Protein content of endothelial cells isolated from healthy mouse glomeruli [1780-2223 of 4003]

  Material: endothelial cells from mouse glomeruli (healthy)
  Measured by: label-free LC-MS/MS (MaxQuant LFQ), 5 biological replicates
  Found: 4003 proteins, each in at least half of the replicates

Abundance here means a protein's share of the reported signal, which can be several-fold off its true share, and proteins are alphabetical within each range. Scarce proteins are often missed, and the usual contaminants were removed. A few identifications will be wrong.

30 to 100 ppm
  Abcg2, Broad substrate specificity ATP-binding cassette transporter ABCG2
  Abhd14b, Putative protein-lysine deacylase ABHD14B
  Abi3, ABI gene family member 3
  Ablim1, Actin-binding LIM protein 1
  Acp6, Lysophosphatidic acid phosphatase type 6
  Acsl4, Long-chain-fatty-acid--CoA ligase 4
  Acss1, Acetyl-coenzyme A synthetase 2-like, mitochondrial
  Actr10, Actin-related protein 10
  Adgre5, Adhesion G protein-coupled receptor E5
  Adnp, Activity-dependent neuroprotector homeobox protein
  Adprh, ADP-ribosylhydrolase ARH1
  Adss2, Adenylosuccinate synthetase isozyme 2
  Afg2a, ATPase family gene 2 protein homolog A
  Agpat3, 1-acyl-sn-glycerol-3-phosphate acyltransferase gamma
  Agps, Alkyldihydroxyacetonephosphate synthase, peroxisomal
  Agtrap, Type-1 angiotensin II receptor-associated protein
  Aimp1, Aminoacyl tRNA synthase complex-interacting multifunctional protein 1
  Ak2, Adenylate kinase 2, mitochondrial
  Akap13, A-kinase anchor protein 13
  Akr1b10, aldose reductase
  Ampd3, AMP deaminase 3
  Anapc1, Anaphase-promoting complex subunit 1
  Anpep, Aminopeptidase N
  App, Amyloid-beta precursor protein
  Aqr, RNA helicase aquarius
  Arf6, ADP-ribosylation factor 6
  Arfgap3, ADP-ribosylation factor GTPase-activating protein 3
  Arhgap29, Rho GTPase-activating protein 29
  Arhgap45, Rho GTPase-activating protein 45
  Armc10, Armadillo repeat-containing protein 10
  Arpc5l, Actin-related protein 2/3 complex subunit 5-like protein
  Arpin, Arpin
  Asl, Argininosuccinate lyase
  Asph, Aspartyl/asparaginyl beta-hydroxylase
  Atad1, Outer mitochondrial transmembrane helix translocase
  Ate1, Arginyl-tRNA--protein transferase 1
  Atp2a1, Sarcoplasmic/endoplasmic reticulum calcium ATPase 1
  Atp2c1, Calcium-transporting ATPase type 2C member 1
  Atp5mf, ATP synthase F(0) complex subunit f, mitochondrial
  Atp5mg, ATP synthase F(0) complex subunit g, mitochondrial
  Atp5mk, ATP synthase F(0) complex subunit k, mitochondrial
  Atp6v0a1, V-type proton ATPase 116 kDa subunit a 1
  Atp6v0d1, V-type proton ATPase subunit d 1
  Atp6v1c1, V-type proton ATPase subunit C 1
  Atp6v1g1, V-type proton ATPase subunit G 1
  Atxn10, Ataxin-10
  Auh, Methylglutaconyl-CoA hydratase, mitochondrial
  Bag6, Large proline-rich protein BAG6
  Bckdha, 2-oxoisovalerate dehydrogenase subunit alpha, mitochondrial
  Bcl2l13, Bcl-2-like protein 13
  Birc6, Dual E2 ubiquitin-conjugating enzyme/E3 ubiquitin-protein ligase BIRC6
  Bmpr2, Bone morphogenetic protein receptor type-2
  Bnip2, BCL2/adenovirus E1B 19 kDa protein-interacting protein 2
  Bphl, Serine hydrolase BPHL
  Brcc3, Lys-63-specific deubiquitinase BRCC36
  Bst2, Bone marrow stromal antigen 2
  Btf3l4, Transcription factor BTF3 homolog 4
  C2cd2l, Phospholipid transfer protein C2CD2L
  C3, Complement C3
  Ca2, Carbonic anhydrase 2
  Cars1, Cysteine--tRNA ligase, cytoplasmic
  Cavin3, Caveolae-associated protein 3
  Ccdc22, Coiled-coil domain-containing protein 22
  Cdc23, Cell division cycle protein 23 homolog
  Cdc42bpa, Serine/threonine-protein kinase MRCK alpha
  Cdc73, Parafibromin
  Cdipt, CDP-diacylglycerol--inositol 3-phosphatidyltransferase
  Cdk11b, Cyclin-dependent kinase 11B
  Cdkn2aip, CDKN2A-interacting protein
  Celf1, CUGBP Elav-like family member 1
  Cert1, Ceramide transfer protein
  Ces1f, Carboxylesterase 1F
  Cfl2, Cofilin-2
  Chchd6, MICOS complex subunit Mic25
  Cherp, Calcium homeostasis endoplasmic reticulum protein
  Chmp1b2, Charged multivesicular body protein 1B2
  Chmp3, Charged multivesicular body protein 3
  Chordc1, Cysteine and histidine-rich domain-containing protein 1
  Cirbp, Cold-inducible RNA-binding protein
  Cisd1, CDGSH iron-sulfur domain-containing protein 1
  Clip2, CAP-Gly domain-containing linker protein 2
  Cnn2, Calponin-2
  Col4a4, Collagen alpha-4(IV) chain
  Cops3, COP9 signalosome complex subunit 3
  Cops5, COP9 signalosome complex subunit 5
  Cops6, COP9 signalosome complex subunit 6
  Cops7a, COP9 signalosome complex subunit 7a
  Cotl1, Coactosin-like protein
  Cox6b1, Cytochrome c oxidase subunit 6B1
  Cpsf1, Cleavage and polyadenylation specificity factor subunit 1
  Cpsf2, Cleavage and polyadenylation specificity factor subunit 2
  Cpsf7, Cleavage and polyadenylation specificity factor subunit 7
  Crkl, Crk-like protein
  Cryl1, Lambda-crystallin homolog
  Csad, Cysteine sulfinic acid decarboxylase
  Csk, Tyrosine-protein kinase CSK
  Cstb, Cystatin-B
  Ctdp1, RNA polymerase II subunit A C-terminal domain phosphatase
  Ctnnbl1, Beta-catenin-like protein 1
  Ctsz, Cathepsin Z
  Cul1, Cullin-1
  Cul2, Cullin-2
  Cux1, Homeobox protein cut-like 1
  Dab2, Disabled homolog 2
  Dad1, Dolichyl-diphosphooligosaccharide--protein glycosyltransferase subunit DAD1
  Dag1, Dystroglycan 1
  Dctn3, Dynactin subunit 3
  Ddi2, Protein DDI1 homolog 2
  Ddx18, ATP-dependent RNA helicase DDX18
  Dennd6a, Protein DENND6A
  Dguok, Deoxyguanosine kinase, mitochondrial
  Dhrs4, Dehydrogenase/reductase SDR family member 4
  Dido1, Death-inducer obliterator 1
  Dis3, Exosome complex exonuclease RRP44
  Dlg1, Disks large homolog 1
  Dnaja3, DnaJ homolog subfamily A member 3, mitochondrial
  Dnajc5, DnaJ homolog subfamily C member 5
  Dnm3, Dynamin-3
  Dpf2, Zinc finger protein ubi-d4
  Drap1, Dr1-associated corepressor
  Drg1, Developmentally-regulated GTP-binding protein 1
  Ebna1bp2, Probable rRNA-processing protein EBP2
  Edf1, Endothelial differentiation-related factor 1
  Efl1, Elongation factor-like GTPase 1
  Eif3f, Eukaryotic translation initiation factor 3 subunit F
  Eif4g3, Eukaryotic translation initiation factor 4 gamma 3
  Eif5, Eukaryotic translation initiation factor 5
  Eloc, Elongin-C
  Emc2, ER membrane protein complex subunit 2
  Emd, Emerin
  Eml3, Echinoderm microtubule-associated protein-like 3
  Ephb4, Ephrin type-B receptor 4
  Ergic1, Endoplasmic reticulum-Golgi intermediate compartment protein 1
  Ergic3, Endoplasmic reticulum-Golgi intermediate compartment protein 3
  Ethe1, Persulfide dioxygenase ETHE1, mitochondrial
  Exoc3, Exocyst complex component 3
  Exoc5, Exocyst complex component 5
  Exoc6b, Exocyst complex component 6B
  Fam162a, Protein FAM162A
  Farp1, FERM, ARHGEF and pleckstrin domain-containing protein 1
  Fasn, Fatty acid synthase
  Fau, Ubiquitin-like FUBI-ribosomal protein eS30 fusion protein
  Fbll1, RNA 2'-O-methyltransferase FBLL1
  Fbxo22, F-box only protein 22
  Fcsk, L-fucose kinase
  Fgf1, Fibroblast growth factor 1
  Fkbp8, Peptidyl-prolyl cis-trans isomerase FKBP8
  Fkbp9, Peptidyl-prolyl cis-trans isomerase FKBP9
  Fmnl2, Formin-like protein 2
  Frg1, Protein FRG1
  Fryl, FRY like transcription coactivator
  Galk1, Galactokinase
  Galk2, N-acetylgalactosamine kinase
  Gapvd1, GTPase-activating protein and VPS9 domain-containing protein 1
  Gart, Trifunctional purine biosynthetic protein adenosine-3
  Gbe1, 1,4-alpha-glucan-branching enzyme
  Gbf1, Golgi-specific brefeldin A-resistance guanine nucleotide exchange factor 1
  Gclc, Glutamate--cysteine ligase catalytic subunit
  Gda, Guanine deaminase
  Gfm1, Elongation factor G, mitochondrial
  Git2, GIT ArfGAP 2
  Gnai1, Guanine nucleotide-binding protein G(i) subunit alpha-1
  Gne, Bifunctional UDP-N-acetylglucosamine 2-epimerase/N-acetylmannosamine kinase
  Golga4, Golgin subfamily A member 4
  Gopc, Golgi-associated PDZ and coiled-coil motif-containing protein
  Grhpr, Glyoxylate reductase/hydroxypyruvate reductase
  Gripap1, GRIP1-associated protein 1
  Gsdmd, Gasdermin-D
  Gstk1, Glutathione S-transferase kappa 1
  Gtf3c1, General transcription factor 3C polypeptide 1
  Gtf3c4, General transcription factor 3C polypeptide 4
  Gtpbp4, GTP-binding protein 4
  H2ax, Histone H2AX
  Hagh, Hydroxyacylglutathione hydrolase, mitochondrial
  Hecw2, E3 ubiquitin-protein ligase HECW2
  Hexim1, Protein HEXIM1
  Hint2, Adenosine 5'-monophosphoramidase HINT2
  Hsdl1, Inactive hydroxysteroid dehydrogenase-like protein 1
  Hspe1, 10 kDa heat shock protein, mitochondrial
  Htatsf1, 17S U2 SnRNP complex component HTATSF1
  Ide, Insulin-degrading enzyme
  Ifi44, Interferon-induced protein 44
  Ifit1, Antiviral innate immune response effector IFIT1
  Ifitm2, Interferon-induced transmembrane protein 2
  Igf2r, Cation-independent mannose-6-phosphate receptor
  Iigp1, Interferon-inducible GTPase 1
  Ik, Protein Red
  Inpp4b, Type II inositol 3,4-bisphosphate 4-phosphatase
  Ints3, Integrator complex subunit 3
  Ints5, Uncharacterized protein C11orf98 homolog
  Ipo7, Importin-7
  Iqsec1, IQ motif and SEC7 domain-containing protein 1
  Irf2bpl, Probable E3 ubiquitin-protein ligase IRF2BPL
  Isg15, Ubiquitin-like protein ISG15
  Isoc1, Isochorismatase domain-containing protein 1
  Itga9, Integrin alpha-9
  Itpa, Inosine triphosphate pyrophosphatase
  Itprid2, Protein ITPRID2
  Kdm1a, Lysine-specific histone demethylase 1A
  Kdsr, 3-ketodihydrosphingosine reductase
  Kpna1, Importin subunit alpha-5
  Kpna3, Importin subunit alpha-4
  Kpna4, Importin subunit alpha-3
  Lactb2, Endoribonuclease LACTB2
  Lamtor1, Ragulator complex protein LAMTOR1
  Lap3, Cytosol aminopeptidase
  Larp7, La-related protein 7
  Ldhd, Probable D-lactate dehydrogenase, mitochondrial
  Lifr, Leukemia inhibitory factor receptor
  Lmf2, Lipase maturation factor 2
  Lpcat3, Lysophospholipid acyltransferase 5
  Lrrc57, Leucine-rich repeat-containing protein 57
  Lrrfip1, Leucine-rich repeat flightless-interacting protein 1
  Lypla1, Acyl-protein thioesterase 1
  Mad1l1, Mitotic spindle assembly checkpoint protein MAD1
  Map2k6, Dual specificity mitogen-activated protein kinase kinase 6
  Map4k2, Mitogen-activated protein kinase kinase kinase kinase 2
  Mars1, Methionine--tRNA ligase, cytoplasmic
  Mat2b, Methionine adenosyltransferase 2 subunit beta
  Mbnl1, Muscleblind-like protein 1
  Mcu, Calcium uniporter protein, mitochondrial
  Mcur1, Mitochondrial calcium uniporter regulator 1
  Mdn1, Midasin
  Mia2, Melanoma inhibitory activity protein 2
  Mob4, MOB-like protein phocein
  Mon2, Protein MON2 homolog
  Mrpl37, Large ribosomal subunit protein mL37
  Msrb3, Methionine-R-sulfoxide reductase B3, mitochondrial
  Mta1, Metastasis-associated protein MTA1
  Mtmr2, Phosphatidylinositol-3,5-bisphosphate 3-phosphatase MTMR2
  Mtor, Serine/threonine-protein kinase mTOR
  Mtx1, Metaxin-1
  Mydgf, Myeloid-derived growth factor
  Myg1, MYG1 exonuclease
  Nasp, Nuclear autoantigenic sperm protein
  Ndufa12, NADH dehydrogenase [ubiquinone] 1 alpha subcomplex subunit 12
  Ndufa6, NADH dehydrogenase [ubiquinone] 1 alpha subcomplex subunit 6
  Ndufb11, NADH dehydrogenase [ubiquinone] 1 beta subcomplex subunit 11, mitochondrial
  Ndufb7, NADH dehydrogenase [ubiquinone] 1 beta subcomplex subunit 7
  Ndufb9, NADH dehydrogenase [ubiquinone] 1 beta subcomplex subunit 9
  Ndufs5, NADH dehydrogenase [ubiquinone] iron-sulfur protein 5
  Ndufs6, NADH dehydrogenase [ubiquinone] iron-sulfur protein 6, mitochondrial
  Ndufs7, NADH dehydrogenase [ubiquinone] iron-sulfur protein 7, mitochondrial
  Nek9, Serine/threonine-protein kinase Nek9
  Nfib, Nuclear factor 1 B-type
  Nfic, Nuclear factor 1 C-type
  Nfs1, Cysteine desulfurase
  Nherf1, Na(+)/H(+) exchange regulatory cofactor NHE-RF1
  Nhp2, H/ACA ribonucleoprotein complex subunit 2
  Nipsnap3b, Protein NipSnap homolog 3B
  Nisch, Nischarin
  Nit2, Omega-amidase NIT2
  Nmi, N-myc-interactor
  Nolc1, Nucleolar and coiled-body phosphoprotein 1
  Nop2, 28S rRNA (cytosine-C(5))-methyltransferase
  Nqo1, NAD(P)H dehydrogenase [quinone] 1
  Nrdc, Nardilysin
  Nrp1, Neuropilin-1
  Nsun2, RNA cytosine C(5)-methyltransferase NSUN2
  Nudt21, Cleavage and polyadenylation specificity factor subunit 5
  Nup214, Nuclear pore complex protein Nup214
  Nup54, Nuclear pore complex protein Nup54
  Ociad1, OCIA domain-containing protein 1
  Ogt, UDP-N-acetylglucosamine--peptide N-acetylglucosaminyltransferase 110 kDa subunit
  Osbpl8, Oxysterol-binding protein-related protein 8
  P2rx4, P2X purinoceptor 4
  P2rx7, P2X purinoceptor 7
  Paf1, RNA polymerase II-associated factor 1 homolog
  Pak1ip1, p21-activated protein kinase-interacting protein 1
  Parp9, Protein mono-ADP-ribosyltransferase PARP9
  Pcif1, mRNA (2'-O-methyladenosine-N(6)-)-methyltransferase
  Pcna, Proliferating cell nuclear antigen
  Pcnt, Pericentrin
  Pdcd10, Programmed cell death protein 10
  Pdxk, Pyridoxal kinase
  Peak1, Inactive tyrosine-protein kinase PEAK1
  Pepd, Xaa-Pro dipeptidase
  Pfkm, ATP-dependent 6-phosphofructokinase, muscle type
  Pgam5, Serine/threonine-protein phosphatase PGAM5, mitochondrial
  Pgp, Glycerol-3-phosphate phosphatase
  Phactr4, Phosphatase and actin regulator 4
  Phc2, Polyhomeotic-like protein 2
  Phldb2, Pleckstrin homology-like domain family B member 2
  Pigs, GPI-anchor transamidase component PIGS
  Pik3r4, Phosphoinositide 3-kinase regulatory subunit 4
  Pitpnc1, Cytoplasmic phosphatidylinositol transfer protein 1
  Pkn1, Serine/threonine-protein kinase N1
  Plat, Tissue-type plasminogen activator
  Plekho2, Pleckstrin homology domain-containing family O member 2
  Plin3, Perilipin-3
  Plod1, Procollagen-lysine,2-oxoglutarate 5-dioxygenase 1
  Plrg1, Pleiotropic regulator 1
  Plscr3, Phospholipid scramblase 3
  Plxnd1, Plexin-D1
  Pmpca, Mitochondrial-processing peptidase subunit alpha
  Pmpcb, Mitochondrial-processing peptidase subunit beta
  Pofut1, GDP-fucose protein O-fucosyltransferase 1
  Polb, DNA polymerase beta
  Polr2g, DNA-directed RNA polymerase II subunit RPB7
  Pon2, Serum paraoxonase/arylesterase 2
  Ppfia1, Ppfia1 protein
  Ppm1a, Protein phosphatase 1A
  Ppme1, Protein phosphatase methylesterase 1
  Ppp2r5e, Serine/threonine-protein phosphatase 2A 56 kDa regulatory subunit epsilon isoform
  Ppp5c, Serine/threonine-protein phosphatase 5
  Ppp6c, Serine/threonine-protein phosphatase 6 catalytic subunit
  Ppwd1, Peptidylprolyl isomerase domain and WD repeat-containing protein 1
  Prex2, Phosphatidylinositol 3,4,5-trisphosphate-dependent Rac exchanger 2 protein
  Prkaca, cAMP-dependent protein kinase catalytic subunit alpha
  Prkce, Protein kinase C epsilon type
  Prkch, Protein kinase C eta type
  Prp4k, Serine/threonine-protein kinase PRP4 homolog
  Prpf3, U4/U6 small nuclear ribonucleoprotein Prp3
  Prpf31, U4/U6 small nuclear ribonucleoprotein Prp31
  Prpf38a, Pre-mRNA-splicing factor 38A
  Prrc2a, Protein PRRC2A
  Psmd8, 26S proteasome non-ATPase regulatory subunit 8
  Ptgr3, Prostaglandin reductase-3
  Pum2, Pumilio homolog 2
  Rab22a, Ras-related protein Rab-22A
  Rab31, Ras-related protein Rab-31
  Rab3gap2, Rab3 GTPase-activating protein non-catalytic subunit
  Rab4b, Ras-related protein Rab-4B
  Rabep1, Rab GTPase-binding effector protein 1
  Rabgap1, Rab GTPase-activating protein 1
  Rae1, mRNA export factor
  Ralgapb, Ral GTPase-activating protein subunit beta
  Rap1gds1, Rap1 GTPase-GDP dissociation stimulator 1
  Rap2a, Ras-related protein Rap-2a
  Rbbp5, Retinoblastoma-binding protein 5
  Rbm15, RNA-binding protein 15
  Rbm22, Pre-mRNA-splicing factor RBM22
  Rbm28, RNA-binding protein 28
  Rbm3, RNA-binding protein 3
  Rbm4, RNA-binding protein 4
  Rcn1, Reticulocalbin-1
  Rdh11, Retinol dehydrogenase 11
  Reep3, Receptor expression-enhancing protein 3
  Renbp, N-acylglucosamine 2-epimerase
  Rer1, Protein RER1
  Rfk, Riboflavin kinase
  Rheb, GTP-binding protein Rheb
  Rhob, Rho-related GTP-binding protein RhoB
  Rin2, Ras and Rab interactor 2
  Rmdn3, Regulator of microtubule dynamics protein 3
  Rnf20, E3 ubiquitin-protein ligase BRE1A
  Rnmt, mRNA cap guanine-N(7) methyltransferase
  Rpl38, Large ribosomal subunit protein eL38
  Sap18, Histone deacetylase complex subunit SAP18
  Sardh, Sarcosine dehydrogenase, mitochondrial
  Scarf1, Scavenger receptor class F member 1
  Scly, Selenocysteine lyase
  Scrib, Protein scribble homolog
  Sdhc, Succinate dehydrogenase cytochrome b560 subunit, mitochondrial
  Sel1l, Protein sel-1 homolog 1
  Selenof, Selenoprotein F
  Senp7, Sentrin-specific protease 7
  Sephs1, Selenide, water dikinase 1
  Serpina3g, Serine protease inhibitor A3G
  Sh3bgrl, Adapter Sh3bgrl
  Sh3bgrl3, SH3 domain-binding glutamic acid-rich-like protein 3
  Sh3glb2, Endophilin-B2
  She, SH2 domain-containing adapter protein E
  Shroom4, Protein Shroom4
  Sirt7, NAD-dependent protein deacetylase sirtuin-7
  Skic3, Superkiller complex protein 3
  Slc25a1, Tricarboxylate transport protein, mitochondrial
  Slc25a10, Mitochondrial dicarboxylate carrier
  Slc25a13, Electrogenic aspartate/glutamate antiporter SLC25A13, mitochondrial
  Slc29a1, Equilibrative nucleoside transporter 1
  Slc38a10, Solute carrier family 38 member 10
  Slc9a1, Sodium/hydrogen exchanger 1
  Smarcb1, SWI/SNF-related matrix-associated actin-dependent regulator of chromatin subfamily B member 1
  Snrk, SNF-related serine/threonine-protein kinase
  Snrpb2, U2 small nuclear ribonucleoprotein B''
  Snrpf, Small nuclear ribonucleoprotein F
  Snw1, SNW domain-containing protein 1
  Sox17, Transcription factor SOX-17
  Sp1, Transcription factor Sp1
  Sp3, Transcription factor Sp3
  Spcs3, Signal peptidase complex subunit 3
  Specc1l, Cytospin-A
  Sptlc2, Serine palmitoyltransferase 2
  Srbd1, S1 RNA-binding domain-containing protein 1
  Srp54, Signal recognition particle subunit SRP54
  Stk10, Serine/threonine-protein kinase 10
  Stom, Stomatin
  Ston1, Stonin-1
  Strn4, Striatin-4
  Surf4, Surfeit locus protein 4
  Surf6, Surfeit locus protein 6
  Syap1, Synapse-associated protein 1
  Sympk, Symplekin
  Tanc1, Protein TANC1
  Taok1, Serine/threonine-protein kinase TAO1
  Tbc1d9b, TBC1 domain family member 9B
  Tbca, Tubulin-specific chaperone A
  Tbx3, T-box transcription factor TBX3
  Tecr, Very-long-chain enoyl-CoA reductase
  Tgfbr2, TGF-beta receptor type-2
  Tgtp1/Tgtp2, T-cell-specific guanine nucleotide triphosphate-binding protein 1
  Thoc5, THO complex subunit 5 homolog
  Thumpd1, THUMP domain-containing protein 1
  Tial1, Nucleolysin TIAR
  Tmcc3, Transmembrane and coiled-coil domain protein 3
  Tmem214, Transmembrane protein 214
  Tmem26, Transmembrane protein 26
  Tmem30a, Cell cycle control protein 50A
  Tmem33, Transmembrane protein 33
  Tpp1, Tripeptidyl-peptidase 1
  Trappc11, Trafficking protein particle complex subunit 11
  Trappc12, Trafficking protein particle complex subunit 12
  Trappc3, Trafficking protein particle complex subunit 3
  Trim3, Tripartite motif-containing protein 3
  Tsg101, Tumor susceptibility gene 101 protein
  Ttc7b, Tetratricopeptide repeat protein 7B
  Ttll12, Tubulin--tyrosine ligase-like protein 12
  Txlna, Alpha-taxilin
  Ube2i, SUMO-conjugating enzyme UBC9
  Ube2m, NEDD8-conjugating enzyme Ubc12
  Uchl1, Ubiquitin carboxyl-terminal hydrolase isozyme L1
  Uchl3/Uchl4, Ubiquitin carboxyl-terminal hydrolase isozyme L3
  Ugt1a7, UDP-glucuronosyltransferase 1A7
  Unc119b, Protein unc-119 homolog B
  Unc45a, Protein unc-45 homolog A
  Uqcr10, Cytochrome b-c1 complex subunit 9
  Uqcrb, Cytochrome b-c1 complex subunit 7
  Ushbp1, Harmonin-binding protein USHBP1
  Vac14, Protein VAC14 homolog
  Vangl1, Vang-like protein 1
  Vps11, Vacuolar protein sorting-associated protein 11 homolog
  Vps36, Vacuolar protein-sorting-associated protein 36
  Vti1b, Vesicle transport through interaction with t-SNAREs homolog 1B
  Washc2, WASH complex subunit 2
  Wasl, Actin nucleation-promoting factor WASL
  Wbp11, WW domain-binding protein 11
  Wdr13, WD repeat-containing protein 13
  Xab2, Pre-mRNA-splicing factor SYF1
  Ythdf3, YTH domain-containing family protein 3
  Zc3h11a, Zinc finger CCCH domain-containing protein 11A
  Znf207, BUB3-interacting and GLEBS motif-containing protein ZNF207
  Znf326, DBIRD complex subunit ZNF326
  Znf638, Zinc finger protein 638
  Znfx1, NFX1-type zinc finger-containing protein 1